== Mycobacterium tuberculosis Rv1277 (Nuclease SbcCD subunit D) ==

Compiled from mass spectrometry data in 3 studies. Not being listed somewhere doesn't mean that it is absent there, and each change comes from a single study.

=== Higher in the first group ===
- zinc-limited vs zinc-replete medium [Mycobacterium tuberculosis H37Rv cultures in Sauton's medium]: quantified only in Zn limited (n=3)
- corramycin (0.125x MIC, 5 d) vs DMSO [Mycobacterium tuberculosis H37Ra cells grown in 7H9 medium with OADC]: 19× (n=4)

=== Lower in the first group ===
- acid stress pH 4.5 vs pH 6.5 [cell lysate of Mycobacterium tuberculosis clinical isolate S169 cultures]: 2.2× (n=3)